# FLVCR1 (Choline/ethanolamine transporter FLVCR1) in Homo sapiens (entries 1 to 152 of 305)

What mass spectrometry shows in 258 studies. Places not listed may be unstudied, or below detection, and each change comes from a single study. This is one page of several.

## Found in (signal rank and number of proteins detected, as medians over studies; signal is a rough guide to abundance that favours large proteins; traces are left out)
* 2-cell embryo | no. 870 of 6100 (1 study)
* germinal vesicle oocytes | no. 1100 of 6000 (1 study)
* blastocyst | no. 1400 of 5800 (1 study)
* pluripotent stem cells | no. 1700 of 5600 (1 study)
* H1944 cells | no. 1300 of 2700 (1 study)
* COR-L24 cells | no. 2500 of 8500 (1 study)
* trophectoderm-like cells | no. 2500 of 8600 (1 study)
* induced pluripotent stem cells | no. 2500 of 7700 (15 studies, middle half 2000 to 3700)
* Flp-In T-REx 293 cells | no. 2800 of 8300 (1 study)
* KYSE-270 cells | no. 2900 of 8300 (1 study)
* TT cells | no. 2900 of 8100 (1 study)
* NT2 cells | no. 2500 of 6100 (2 studies, 1300 to 3800)
* jejunal enterocytes | no. 2600 of 6200 (1 study)
* NT2-D1 cells | no. 2300 of 4800 (1 study)
* Huh1 cells | no. 2500 of 5900 (2 studies, 2300 to 2800)
* iPSC-derived neurons | no. 2900 of 6900 (5 studies, 2600 to 5000)
* hepatic progenitor cells | no. 2000 of 3400 (1 study)
* OV231 cells | no. 3000 of 7200 (1 study)
* cultured breast cell line | no. 3000 of 6900 (1 study)
* T-REx-293 cells | no. 3400 of 8900 (1 study)
* pancreatic cancer cells | no. 3100 of 7000 (2 studies, 2800 to 3400)
* Mast97 cells | no. 3500 of 8700 (1 study)
* Huh7 cells (Homo sapiens with MERS coronavirus) | no. 3100 of 6900 (1 study)
* NB1 cells | no. 3400 of 8300 (2 studies, 3000 to 3800)
* induced hepatocytes | no. 2900 of 5900 (1 study)
* 22Rv1 cells | no. 3200 of 7000 (2 studies)
* SK-N-BE(2) cells | no. 3400 of 7600 (1 study)
* A673 cells | no. 3200 of 6300 (1 study)
* Caco-2 cells | no. 3100 of 6000 (2 studies, 3000 to 3200)
* BeWo b30 cells | no. 2600 of 4000 (1 study)
* A375 cells | no. 3700 of 8000 (3 studies, 3600 to 5700)
* Caco-2 cells (Homo sapiens with Severe acute respiratory syndrome coronavirus 2) | no. 3000 of 5200 (1 study)
* embryoid bodies | no. 4000 of 9500 (1 study)
* iPSC-derived cardiomyocytes | no. 4300 of 11000 (1 study)
* naive pluripotent stem cells | no. 2800 of 4300 (1 study)
* MIA PaCa-2 cells | no. 3400 of 6500 (4 studies, 2300 to 4200)
* Huh7 cells (Homo sapiens with SARS coronavirus) | no. 3400 of 6500 (1 study)
* Ishikawa cells | no. 3500 of 6800 (1 study)
* Huh7 cells | no. 3700 of 7600 (7 studies, 2200 to 5200)
* HepG2 cells | no. 3800 of 7800 (9 studies, middle half 3400 to 4800)
* NCI-H1975 cells | no. 3800 of 7900 (1 study)
* induced neurons | no. 3600 of 7000 (4 studies, 1500 to 4400)
* GP2d cells | no. 3400 of 6200 (1 study)
* MAST109 cells | no. 4100 of 8700 (1 study)
* iPSC-derived cortical neurons | no. 3000 of 4600 (1 study)
* Huh7 cells (Homo sapiens with Severe acute respiratory syndrome coronavirus 2) | no. 3800 of 7600 (1 study)
* HEK293T cells | no. 3700 of 7100 (14 studies, middle half 3300 to 5100)
* embryonic stem cells | no. 3900 of 7200 (5 studies, 1500 to 4300)
* KCNR cells | no. 4300 of 8700 (1 study)
* A375R cells | no. 3400 of 5600 (1 study)
* OCI-AML3 cells | no. 3000 of 4300 (1 study)
* MDA-MB-231 cells | no. 3800 of 6700 (2 studies, 2800 to 4700)
* T47D cells | no. 3900 of 6900 (1 study)
* PSN1 cells | no. 4400 of 8900 (1 study)
* glioblastoma cells | no. 4400 of 8700 (2 studies, 3800 to 5000)
* A549-ACE2 cells (Homo sapiens with Severe acute respiratory syndrome-related coronavirus) | no. 3600 of 5700 (1 study)
* SH-SY5Y cells | no. 4400 of 8100 (8 studies, middle half 3700 to 5300)
* 1321N1 cells | no. 5100 of 11000 (1 study)
* A549-ACE2 cells | no. 3800 of 6000 (2 studies, 3500 to 4000)
* prostate cancer cells | no. 4800 of 9600 (1 study)
* HCT116 cells | no. 4200 of 7400 (9 studies, middle half 4100 to 4700)
* HEK293 Flp-In cells | no. 4500 of 8400 (1 study)
* LM3 cells | no. 3600 of 5300 (1 study)
* jejunal mucosa | no. 4000 of 6400 (1 study)
* PANC-1 cells | no. 4400 of 7800 (1 study)
* HEK293 cells | no. 4300 of 7300 (15 studies, middle half 3700 to 5000)
* MCF10A cells | no. 4300 of 7200 (3 studies, 3700 to 6000)
* iPSC-derived dopaminergic neurons | no. 4700 of 8800 (1 study)
* A549-ACE2 cells (Homo sapiens with Severe acute respiratory syndrome coronavirus 2) | no. 3900 of 6000 (2 studies, 3900 to 4000)
* cerebral organoids | no. 3700 of 5400 (3 studies, 2700 to 4700)
* 293T cells | no. 4500 of 7600 (1 study)
* colon organoids | no. 4400 of 7400 (1 study)
* A549-hACE2 cells | no. 4200 of 6700 (1 study)
* K562 cells | no. 4700 of 8100 (5 studies, 3100 to 5800)
* neural progenitor cells | no. 4500 of 7500 (2 studies, 4000 to 5000)
* Hep3B2.1-7 cells | no. 4200 of 6600 (1 study)
* intestinal organoid monolayers (Homo sapiens with microbial community) | no. 4200 of 6300 (1 study)
* A549-hACE2 cells (Homo sapiens with Severe acute respiratory syndrome coronavirus 2) | no. 4300 of 6700 (1 study)
* 293T cells (Homo sapiens with Severe acute respiratory syndrome coronavirus 2) | no. 4600 of 7600 (1 study)
* cancer cell lines | no. 4500 of 7300 (1 study)
* HCCLM3 cells | no. 4000 of 5800 (1 study)
* NCI-H292 cells | no. 4100 of 6000 (1 study)
* HAP1 cells | no. 4400 of 7100 (6 studies, 4300 to 4700)
* SW620 cells | no. 4500 of 7200 (2 studies, 4000 to 4900)
* LS174T cells | no. 4100 of 6000 (1 study)
* CD4+ T cells | no. 4700 of 7700 (2 studies, 4600 to 4700)
* A549 cells | no. 4600 of 7300 (13 studies, middle half 2900 to 5000)
* OCI-AML2 cells | no. 4200 of 6100 (1 study)
* RCC4 cells | no. 4200 of 6300 (1 study)
* MD55A3 cells | no. 4700 of 7700 (1 study)
* A549 cells (Homo sapiens with Influenza A virus) | no. 5000 of 8800 (2 studies, 4400 to 5700)
* OVCAR-3 cells | no. 4600 of 7300 (1 study)
* DU145 cells | no. 4200 of 6000 (1 study)
* Ewing sarcoma cells | no. 4600 of 7300 (1 study)
* KM12C cells | no. 4500 of 6800 (1 study)
* cultured cancer cells | no. 5000 of 8300 (1 study)
* hESC-derived organoids | no. 4600 of 7200 (1 study)
* RKO cells | no. 4700 of 7300 (2 studies, 4500 to 5000)
* NCI-H2030 cells | no. 4900 of 7900 (1 study)
* LM2 cells | no. 4600 of 7100 (1 study)
* LNCaP AI cells | no. 4500 of 6700 (1 study)
* MCF-7 cells | no. 4900 of 7700 (2 studies)
* LNCaP cells | no. 4900 of 7700 (2 studies, 3800 to 6000)
* MEL202 R625G-DEG cells | no. 5000 of 7900 (1 study)
* HaCaT cells | no. 5200 of 8400 (3 studies, 4600 to 5400)
* A431 cells | no. 5100 of 8000 (2 studies, 4600 to 5600)
* SK-MEL-28 cells | no. 6000 of 11000 (1 study)
* IMR-90 cells | no. 5000 of 7500 (1 study)
* SW1990 cells | no. 4900 of 7000 (1 study)
* gastric cancer cell lines | no. 5000 of 7500 (1 study)
* DLD-1 cells | no. 5700 of 9300 (2 studies, 5600 to 5700)
* MDA-MB-468 cells | no. 6200 of 11000 (1 study)
* GAMG cells | no. 5100 of 7400 (1 study)
* SW1463 cells | no. 5600 of 8600 (1 study)
* LS180 cells | no. 6300 of 11000 (1 study)
* SW480 cells | no. 5500 of 8200 (2 studies, 5100 to 5900)
* Merkel cell carcinoma xenograft tumor (Homo sapiens with Mus musculus) | no. 6300 of 11000 (1 study)
* U2OS cells | no. 5500 of 8300 (4 studies, 3700 to 6400)
* HT-1080 cells | no. 5500 of 8200 (1 study)
* NCI-H660 cells | no. 6100 of 9500 (1 study)
* HT-29 cells | no. 6100 of 9400 (2 studies, 6000 to 6100)
* head and neck squamous cell carcinoma tumor | no. 6300 of 9200 (1 study)

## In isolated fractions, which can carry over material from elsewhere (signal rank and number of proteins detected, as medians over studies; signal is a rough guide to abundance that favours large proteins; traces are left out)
* T128 cells, cell surface | no. 120 of 2800 (1 study)
* ARH-77 cells, cell surface | no. 230 of 2500 (1 study)
* BJAB cells, cell surface | no. 170 of 940 (1 study)
* REH cells, cell surface | no. 270 of 2300 (1 study)
* SH-SY5Y cells, cell surface | no. 290 of 2300 (1 study)
* B-ALL cell lines, cell surface | no. 170 of 750 (1 study)
* RPMI 8226 cells, cell surface | no. 350 of 2900 (2 studies, 330 to 370)
* myeloma cell lines, cell surface | no. 190 of 850 (1 study)
* HF-TERT fibroblasts, cell surface (Homo sapiens with human cytomegalovirus) | no. 300 of 1700 (1 study)
* A549 cells, early endosomes (Homo sapiens with Influenza A virus) | no. 640 of 7400 (1 study)
* SEM cells, cell surface | no. 370 of 2400 (1 study)
* SUP-B15 cells, cell surface | no. 370 of 2300 (1 study)
* MIA PaCa-2 cells, cell surface | no. 300 of 1300 (1 study)
* HaCaT cells, cell surface | no. 280 of 1100 (1 study)
* EBV B lymphoblastoid cells, cell surface | no. 440 of 2700 (1 study)
* IMR-5 cells, plasma membrane | no. 570 of 4500 (1 study)
* PANC-1 cells, cell surface | no. 330 of 1400 (1 study)
* A549 cells, late endosomes (Homo sapiens with Influenza A virus) | no. 790 of 7200 (1 study)
* KOPN-8 cells, cell surface | no. 440 of 2100 (1 study)
* N/TERT keratinocytes, cell surface | no. 520 of 2800 (1 study)
* neuroblastoma xenograft, plasma membrane | no. 700 of 4300 (1 study)
* RS4;11 cells, cell surface | no. 570 of 2600 (1 study)
* L363 cells, cell surface | no. 600 of 3000 (1 study)
* NB-EBC1 cells, plasma membrane | no. 860 of 5000 (1 study)
* BEL-1 cells, cell surface | no. 620 of 2300 (1 study)
* TOM-1 cells, cell surface | no. 620 of 2300 (1 study)
* SK-N-AS cells, plasma membrane | no. 880 of 4400 (1 study)
* SH-SY5Y cells, plasma membrane | no. 900 of 4600 (1 study)
* HEK293T cells, REEP5-positive ER membrane vesicles | no. 820 of 3700 (1 study)
* BV-173 cells, cell surface | no. 730 of 2500 (1 study)